== CTHT_0035420 PWI domain-containing protein in Chaetomium thermophilum ==

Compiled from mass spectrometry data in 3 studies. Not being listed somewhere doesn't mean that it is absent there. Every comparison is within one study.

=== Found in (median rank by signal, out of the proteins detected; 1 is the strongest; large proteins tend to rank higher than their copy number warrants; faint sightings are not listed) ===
* cultured cells: rank 660 of 5000 (1 study)
* mycelium: rank 2000 of 3700 (1 study)

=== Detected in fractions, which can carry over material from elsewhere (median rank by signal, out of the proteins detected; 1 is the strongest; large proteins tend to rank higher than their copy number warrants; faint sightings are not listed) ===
* cultured cells, high-molecular-weight SEC fractions: rank 600 of 3000 (1 study)